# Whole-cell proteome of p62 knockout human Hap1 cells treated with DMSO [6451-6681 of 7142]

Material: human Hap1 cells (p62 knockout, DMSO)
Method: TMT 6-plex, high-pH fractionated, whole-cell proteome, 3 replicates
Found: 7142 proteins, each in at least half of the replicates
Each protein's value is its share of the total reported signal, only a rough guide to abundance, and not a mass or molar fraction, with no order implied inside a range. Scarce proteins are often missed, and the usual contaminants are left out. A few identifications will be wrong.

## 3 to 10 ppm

| Symbol | Accession |
| --- | --- |
| ADAT2 | Q7Z6V5 |
| AKR1C3 | P42330 |
| AKTIP | Q9H8T0 |
| ANKRD26 | Q9UPS8 |
| ANKRD28 | O15084 |
| AP1S3 | Q96PC3 |
| APBA1 | Q02410 |
| APBA2 | Q99767 |
| ARID4A | P29374 |
| ARL13B | Q3SXY8 |
| ARRDC1 | Q8N5I2 |
| ASCC1 | Q8N9N2 |
| ATG13 | O75143 |
| ATG2A | Q2TAZ0 |
| ATP8B2 | P98198 |
| ATXN3 | P54252 |
| ATXN7L3 | Q14CW9 |
| BBC3 | Q9BXH1 |
| BMP2K | Q9NSY1 |
| BMPR2 | Q13873 |
| BTBD2 | Q9BX70 |
| C11orf54 | Q9H0W9 |
| C1orf21 | Q9H246 |
| C2orf69 | Q8N8R5 |
| CA8 | P35219 |
| CASTOR2 | A6NHX0 |
| CC2D1B | Q5T0F9 |
| CCDC28B | Q9BUN5 |
| CCDC61 | Q9Y6R9 |
| CCNL2 | Q96S94 |
| CDC26 | Q8NHZ8 |
| CDH10 | Q9Y6N8 |
| CEBPZOS | A8MTT3 |
| CECR2 | Q9BXF3 |
| CEP135 | Q66GS9 |
| CHKA | P35790 |
| CHST3 | Q7LGC8 |
| CHTF8 | P0CG13 |
| CIC | Q96RK0 |
| CNIH1 | O95406 |
| CNTROB | Q8N137 |
| COP1 | Q8NHY2 |
| COX10 | Q12887 |
| COX11 | Q9Y6N1 |
| CRACD | Q6ZU35 |
| CRELD1 | Q96HD1 |
| CRYM | Q14894 |
| CTSL | P07711 |
| CUL7 | Q14999 |
| CYB5D2 | Q8WUJ1 |
| CYP4V2 | Q6ZWL3 |
| DCAF5 | Q96JK2 |
| DEPDC1B | Q8WUY9 |
| DHDDS | Q86SQ9 |
| DNMT3B | Q9UBC3 |
| DOCK9 | Q9BZ29 |
| DONSON | Q9NYP3 |
| DPF1 | Q92782 |
| DYNC2LI1 | Q8TCX1 |
| E2F6 | O75461 |
| EEF2KMT | Q96G04 |
| EIF1B | O60739 |
| EPHA7 | Q15375 |
| FAM83H | Q6ZRV2 |
| FANCB | Q8NB91 |
| FAS | P25445 |
| FBXO6 | Q9NRD1 |
| FHIP2B | Q86V87 |
| G2E3 | Q7L622 |
| GAB1 | Q13480 |
| GATAD1 | Q8WUU5 |
| GID4 | Q8IVV7 |
| GIT2 | Q14161 |
| GMEB1 | Q9Y692 |
| GNG7 | O60262 |
| GOLGA1 | Q92805 |
| GPAM | Q9HCL2 |
| GPRC5B | Q9NZH0 |
| GTF2A2 | P52657 |
| HECTD4 | Q9Y4D8 |
| HOXC8 | P31273 |
| ICE2 | Q659A1 |
| ID3 | Q02535 |
| IL17RA | Q96F46 |
| IL6ST | P40189 |
| INPP5F | Q9Y2H2 |
| IRF2 | P14316 |
| IRX5 | P78411 |
| JADE3 | Q92613 |
| JAK1 | P23458 |
| KANK2 | Q63ZY3 |
| KAT2A | Q92830 |
| KBTBD11 | O94819 |
| KBTBD2 | Q8IY47 |
| KDM5B | Q9UGL1 |
| KHK | P50053 |
| KIAA0586 | Q9BVV6 |
| KIAA0930 | Q6ICG6 |
| KIAA1549 | Q9HCM3 |
| KITLG | P21583 |
| KLHDC2 | Q9Y2U9 |
| KLHDC3 | Q9BQ90 |
| LDB1 | Q86U70 |
| LHX1 | P48742 |
| LRR1 | Q96L50 |
| LSM11 | P83369 |
| MAGI3 | Q5TCQ9 |
| MAN2A2 | P49641 |
| MAPKAP1 | Q9BPZ7 |
| MCCC1 | Q96RQ3 |
| MCF2L | O15068 |
| MEIOC | A2RUB1 |
| MERTK | Q12866 |
| MEX3A | A1L020 |
| MFSD5 | Q6N075 |
| MFSD9 | Q8NBP5 |
| MICAL1 | Q8TDZ2 |
| MIER2 | Q8N344 |
| MKKS | Q9HB66 |
| MNT | Q99583 |
| MON1B | Q7L1V2 |
| MRM2 | Q9UI43 |
| MRPL35 | Q9NZE8 |
| MRPS14 | O60783 |
| MT-ATP6 | P00846 |
| MT-CO3 | P00414 |
| MT-ND4 | P03905 |
| MTHFSD | Q2M296 |
| MTRF1 | O75570 |
| MTRF1L | Q9UGC7 |
| MTURN | Q8N3F0 |
| MYORG | Q6NSJ0 |
| NAGPA | Q9UK23 |
| NDUFAF5 | Q5TEU4 |
| NEDD4 | P46934 |
| NID1 | P14543 |
| NKX6-1 | P78426 |
| NUBPL | Q8TB37 |
| NUDT8 | Q8WV74 |
| NXT2 | Q9NPJ8 |
| OTULINL | Q9NUU6 |
| OXNAD1 | Q96HP4 |
| P4HTM | Q9NXG6 |
| PABPC4L | P0CB38 |
| PAQR4 | Q8N4S7 |
| PAXIP1 | Q6ZW49 |
| PCDHB13 | Q9Y5F0 |
| PCGF5 | Q86SE9 |
| PCNT | O95613 |
| PDK1 | Q15118 |
| PDRG1 | Q9NUG6 |
| PHC1 | P78364 |
| PHF21A | Q96BD5 |
| PKLR | P30613 |
| PPM1L | Q5SGD2 |
| PPP1R13B | Q96KQ4 |
| PPP1R14A | Q96A00 |
| PPP2CB | P62714 |
| PPP4R4 | Q6NUP7 |
| PRELID3B | Q9Y3B1 |
| PRKAB1 | Q9Y478 |
| PRKCZ | Q05513 |
| PRKD2 | Q9BZL6 |
| PRR12 | Q9ULL5 |
| PTPRU | Q92729 |
| QPCTL | Q9NXS2 |
| RAD54L2 | Q9Y4B4 |
| RBL1 | P28749 |
| RBPMS2 | Q6ZRY4 |
| RIC1 | Q4ADV7 |
| RNF41 | Q9H4P4 |
| SAP130 | Q9H0E3 |
| SCRN2 | Q96FV2 |
| SDR39U1 | Q9NRG7 |
| SH3D19 | Q5HYK7 |
| SIX1 | Q15475 |
| SLC22A5 | O76082 |
| SLC25A10 | Q9UBX3 |
| SLC25A44 | Q96H78 |
| SLC4A11 | Q8NBS3 |
| SLC6A6 | P31641 |
| SLC9A1 | P19634 |
| SLCO5A1 | Q9H2Y9 |
| SMDT1 | Q9H4I9 |
| SMIM20 | Q8N5G0 |
| SNRNP48 | Q6IEG0 |
| SNX33 | Q8WV41 |
| SOCS2 | O14508 |
| SPRING1 | Q9H741 |
| STAT2 | P52630 |
| STK25 | O00506 |
| SVIL | O95425 |
| TAFAZZIN | Q16635 |
| TANGO6 | Q9C0B7 |
| TARBP1 | Q13395 |
| TATDN2 | Q93075 |
| TBC1D7 | Q9P0N9 |
| TCEAL1 | Q15170 |
| TCEB3CL2 | A6NLF2 |
| TEX2 | Q8IWB9 |
| THEM4 | Q5T1C6 |
| TLCD3A | Q8TBR7 |
| TMC7 | Q7Z402 |
| TMEM177 | Q53S58 |
| TMEM186 | Q96B77 |
| TMEM63A | O94886 |
| TMEM67 | Q5HYA8 |
| TNFSF9 | P41273 |
| TOM1L1 | O75674 |
| TPD52L1 | Q16890 |
| TPRA1 | Q86W33 |
| TRAPPC2L | Q9UL33 |
| TRIM56 | Q9BRZ2 |
| TRIM65 | Q6PJ69 |
| TRUB2 | O95900 |
| TTC7B | Q86TV6 |
| TTL | Q8NG68 |
| TUBE1 | Q9UJT0 |
| UBAP1 | Q9NZ09 |
| UBE3D | Q7Z6J8 |
| VMA22 | Q96NT0 |
| VOPP1 | Q96AW1 |
| VPS11 | Q9H270 |
| WT1 | P19544 |
| XRCC3 | O43542 |
| YIPF1 | Q9Y548 |
| ZFP1 | Q6P2D0 |
| ZFYVE21 | Q9BQ24 |
| ZNF185 | O15231 |
| ZNF275 | Q9NSD4 |
| ZNF579 | Q8NAF0 |